**Mus musculus Ppp3r1 (Calcineurin subunit B type 1) (entries 1 to 152 of 305)**

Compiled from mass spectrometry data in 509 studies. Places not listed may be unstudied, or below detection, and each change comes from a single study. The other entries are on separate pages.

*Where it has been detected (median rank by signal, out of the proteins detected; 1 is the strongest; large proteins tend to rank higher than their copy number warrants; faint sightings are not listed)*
dentate gyrus granule cell layer | no. 84 of 3700 (1 study)
hippocampal CA pyramidal cell layer | no. 100 of 3800 (1 study)
midbrain | no. 130 of 5100 (1 study)
frontal cortex | no. 170 of 4000 (2 studies, 79 to 270)
striatum | no. 230 of 4700 (11 studies, middle half 140 to 350)
motor cortex | no. 170 of 2100 (1 study)
cerebral cortex | no. 260 of 4800 (14 studies, middle half 170 to 410)
hippocampus | no. 250 of 4100 (45 studies, middle half 180 to 360)
prefrontal cortex | no. 310 of 5600 (4 studies, 130 to 410)
cortex | no. 220 of 2500 (5 studies, 100 to 290)
hypothalamus | no. 310 of 5000 (8 studies, middle half 220 to 400)
thalamus | no. 340 of 5200 (2 studies)
brain | no. 320 of 4400 (47 studies, middle half 240 to 490)
dentate gyrus | no. 320 of 3800 (2 studies, 220 to 420)
caudate putamen | no. 220 of 1500 (1 study)
hippocampal neurons | no. 560 of 7300 (2 studies, 460 to 660)
corpus callosum | no. 470 of 5100 (2 studies, 290 to 660)
cortico-hippocampal neurons | no. 480 of 3800 (1 study)
mixed forebrain culture | no. 460 of 3300 (1 study)
nucleus accumbens | no. 330 of 1700 (4 studies, 240 to 490)
ventral mesencephalon | no. 340 of 1500 (1 study)
cerebellum | no. 540 of 3600 (11 studies, middle half 280 to 640)
circle of Willis | no. 580 of 4000 (1 study)
cortical neurons | no. 730 of 5200 (8 studies, middle half 520 to 1400)
medial forebrain bundle | no. 410 of 1500 (1 study)
femur | no. 870 of 6200 (1 study)
embryonic cerebral cortex | no. 880 of 6200 (2 studies, 800 to 970)
brainstem | no. 800 of 5000 (2 studies, 470 to 1100)
sciatic nerve | no. 850 of 5500 (6 studies, 640 to 1400)
peritoneal macrophages | no. 950 of 6800 (1 study)
intestine | no. 1000 of 7600 (3 studies, 910 to 2100)
cultured hippocampal neurons | no. 780 of 4400 (1 study)
tibialis anterior muscle | no. 600 of 2500 (2 studies, 570 to 630)
spinal cord | no. 710 of 3400 (4 studies, 440 to 1000)
dorsal root ganglion | no. 1100 of 7900 (3 studies, 750 to 1400)
muscle | no. 770 of 3500 (1 study)
hippocampal slice culture | no. 550 of 1800 (1 study)
peritoneal mast cells | no. 920 of 4700 (1 study)
olfactory bulb | no. 840 of 3600 (3 studies, 510 to 2100)
forebrain | no. 960 of 4700 (2 studies, 150 to 1800)
rectus femoris muscle | no. 730 of 2700 (1 study)
peripheral nerve | no. 770 of 2900 (1 study)
skeletal muscle | no. 850 of 3500 (14 studies, middle half 740 to 940)
medial prefrontal cortex | no. 720 of 2400 (1 study)
neural retina | no. 1200 of 6200 (2 studies, 1000 to 1300)
pancreatic cancer cells | no. 1300 of 7100 (1 study)
primary neurons | no. 1100 of 5000 (2 studies, 620 to 1500)
pelvis | no. 1200 of 6100 (1 study)
ventral tegmental area | no. 890 of 3200 (1 study)
Purkinje cells | no. 800 of 2600 (1 study)
hepatoma cells | no. 1500 of 8600 (1 study)
Hoxb8-derived macrophages | no. 1200 of 5100 (2 studies, 1100 to 1200)
peritoneal exudate cells | no. 1100 of 4700 (1 study)
Hepa 1-6 cells | no. 1300 of 6100 (2 studies, 840 to 1700)
mast cells | no. 1400 of 6600 (1 study)
bone marrow neutrophils | no. 1100 of 4000 (3 studies, 770 to 1300)
subcutaneous white adipose tissue | no. 1400 of 7100 (2 studies, 810 to 2000)
Hoxb8-derived neutrophils | no. 1100 of 3900 (1 study)
triceps brachii muscle | no. 760 of 2000 (1 study)
adult worm (Schistosoma mansoni with Mus musculus) | no. 620 of 1300 (1 study)
lens fiber cells | no. 840 of 2300 (1 study)
microglia | no. 1400 of 6100 (8 studies, middle half 1200 to 2700)
embryo head | no. 1500 of 7400 (1 study)
forearm bone | no. 1400 of 6400 (1 study)
inhibitory forebrain neurons | no. 1100 of 3800 (1 study)
colon | no. 1800 of 8800 (3 studies, 1300 to 2800)
hematopoietic progenitor cells | no. 1600 of 6600 (1 study)
pancreas | no. 1700 of 7000 (3 studies, 1600 to 2700)
kidney glomerulus | no. 1900 of 8800 (1 study)
gastrocnemius muscle | no. 1200 of 3400 (3 studies, 640 to 1400)
lung neutrophils | no. 1300 of 4000 (2 studies, 1100 to 1600)
skin fibroblasts | no. 1600 of 5400 (1 study)
natural killer cells | no. 1500 of 4600 (2 studies, 1300 to 1600)
podocytes | no. 1900 of 7400 (1 study)
bEnd.3 cells | no. 1600 of 5300 (2 studies, 1300 to 1900)
naive CD8+ T cells | no. 1400 of 4300 (1 study)
activated B cells | no. 1900 of 7800 (2 studies, 1400 to 2500)
right atrium | no. 1600 of 5500 (1 study)
Neuro-2a cells | no. 1600 of 5500 (2 studies, 1600 to 1700)
soleus muscle | no. 1100 of 2500 (4 studies, 420 to 3400)
renal proximal tubule cells | no. 1000 of 2000 (1 study)
left atrium | no. 1700 of 5500 (1 study)
retina | no. 1400 of 3800 (8 studies, middle half 1100 to 1700)
neuroblastoma tumor | no. 2100 of 8200 (2 studies)
neural progenitor cells | no. 1500 of 4300 (2 studies, 1400 to 1600)
NCU10K cells | no. 1400 of 3600 (1 study)
extensor digitorum longus muscle | no. 1300 of 3400 (2 studies, 870 to 1800)
AML cells | no. 1700 of 5600 (1 study)
lung | no. 1800 of 6300 (15 studies, middle half 1500 to 2600)
KP-1 cells | no. 1400 of 3600 (1 study)
jejunum | no. 2000 of 7600 (2 studies, 1700 to 2400)
pre-B cells | no. 1300 of 3000 (2 studies, 730 to 1800)
epididymal white adipose tissue | no. 1900 of 6200 (3 studies, 940 to 2400)
mammary tumor cells | no. 1200 of 2700 (1 study)
spleen | no. 2200 of 8100 (7 studies, 220 to 3100)
flexor digitorum brevis muscle | no. 980 of 1700 (1 study)
cardiac outflow tract | no. 1900 of 6200 (1 study)
γδT17 cells | no. 1900 of 6100 (1 study)
alveolar macrophages | no. 1600 of 4000 (1 study)
KPK cells | no. 1500 of 3700 (1 study)
hippocampal graft (Homo sapiens with Mus musculus) | no. 2200 of 7600 (1 study)
C2C12 cells | no. 2000 of 6100 (2 studies, 1900 to 2000)
MutuDC cells | no. 2000 of 6400 (1 study)
synovial fluid | no. 1100 of 2000 (1 study)
gonadal adipose tissue | no. 2100 of 6400 (1 study)
gonadal white adipocytes | no. 2300 of 7600 (1 study)
CD4+ T cells | no. 2000 of 6100 (5 studies, 1700 to 4600)
cerebrospinal fluid | no. 1100 of 1700 (2 studies, 250 to 1900)
bone marrow-derived macrophages | no. 2100 of 6200 (8 studies, middle half 1800 to 2400)
C2C12 myotubes | no. 1600 of 3800 (3 studies, 1500 to 2500)
paw skin | no. 2200 of 6900 (2 studies, 1800 to 2600)
blood basophils | no. 1600 of 3700 (1 study)
aortic arch | no. 1100 of 1700 (1 study)
large intestine | no. 2300 of 7300 (1 study)
spinal cord stem cell cultures | no. 2300 of 7700 (1 study)
brown adipose tissue | no. 2000 of 5600 (6 studies, 1500 to 4200)
calvarial osteoblasts | no. 1900 of 4800 (1 study)
cortical neurons (Mus musculus with West Nile virus) | no. 1900 of 4800 (1 study)
suprachiasmatic nucleus | no. 1000 of 1500 (1 study)
quadriceps muscle | no. 1400 of 2600 (2 studies, 1000 to 1800)
Ba/F3 cells | no. 1900 of 4900 (3 studies, 1400 to 2400)
glomeruli | no. 2700 of 9700 (1 study)
RAW264.7 cells (Mus musculus with Streptococcus suis) | no. 1500 of 2800 (1 study)
skin | no. 2000 of 5400 (2 studies, 1800 to 2300)
marginal zone B cells | no. 1900 of 4900 (1 study)
splenic marginal zone B cells | no. 1900 of 4900 (1 study)
BV-2 cells | no. 2200 of 6100 (4 studies, 1400 to 3500)
activated T cells | no. 1300 of 2300 (1 study)
astrocytes | no. 2300 of 6800 (2 studies, 640 to 4000)
right ventricle | no. 2000 of 4900 (3 studies, 1900 to 2000)
iKras PDAC cells | no. 2000 of 5100 (1 study)
embryonic fibroblasts | no. 2300 of 6400 (19 studies, middle half 1800 to 3000)
immortalized bone marrow-derived macrophages | no. 2000 of 5100 (1 study)
liver sinusoidal endothelial cells | no. 2300 of 6500 (1 study)
blood progenitor cells | no. 2600 of 8300 (1 study)
stomach | no. 2600 of 7700 (2 studies, 2300 to 2800)
pancreatic epithelial cells | no. 2100 of 5400 (1 study)
left ventricle | no. 2000 of 4900 (4 studies, 2000 to 2500)
cortical cultures (Mus musculus with Human alphaherpesvirus 1) | no. 1900 of 4100 (1 study)
forebrain excitatory neurons | no. 2000 of 4700 (1 study)
heart | no. 2000 of 4600 (17 studies, middle half 1600 to 2300)
B cells | no. 2300 of 6000 (3 studies, 1100 to 3100)
pancreatic islets | no. 2300 of 5900 (3 studies, 2200 to 3700)
cortical cultures | no. 2000 of 4200 (1 study)
small intestine | no. 2400 of 6000 (2 studies, 1900 to 2800)
diaphragm | no. 2400 of 6100 (1 study)
fibroblasts | no. 2400 of 6400 (2 studies, 1900 to 3000)
lens | no. 1700 of 3100 (2 studies, 1500 to 1900)
CD8+ T cells | no. 2600 of 6900 (6 studies, 2000 to 5000)
spleen T cells | no. 1800 of 3300 (1 study)
NIH-3T3 cells | no. 2400 of 5800 (4 studies, 850 to 2900)
mini-oocytes | no. 2500 of 6000 (1 study)